**NCU07925 – ADP-ribose 1''-phosphate phosphatase, Neurospora crassa [V5IN46]**

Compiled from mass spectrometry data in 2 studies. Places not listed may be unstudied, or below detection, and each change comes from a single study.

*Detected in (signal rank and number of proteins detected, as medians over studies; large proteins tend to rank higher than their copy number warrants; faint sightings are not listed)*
conidia [rank 1200 of 3600 (1 study)]
cultured cells [rank 2200 of 3600 (1 study)]
mycelium [rank 2300 of 3600 (1 study)]